**SCO1262, GntR-family transcriptional regulator in Streptomyces coelicolor**

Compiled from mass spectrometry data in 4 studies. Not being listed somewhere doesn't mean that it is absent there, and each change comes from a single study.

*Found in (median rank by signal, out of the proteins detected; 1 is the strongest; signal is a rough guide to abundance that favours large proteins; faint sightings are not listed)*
cultured cells: #1000 of 2100 (2 studies, 740 to 1300)

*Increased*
atrA overexpression vs empty vector, both in scbA deletion strain, 27 h [Streptomyces coelicolor A3(2) scbA deletion strains grown on solid 79NG medium]: 1.6-fold (n=3)

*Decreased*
41 h vs 29 h after inoculation (after vs before phosphate depletion) [mycelium of Streptomyces coelicolor M145 from batch fermentations]: 2.6-fold (n=3)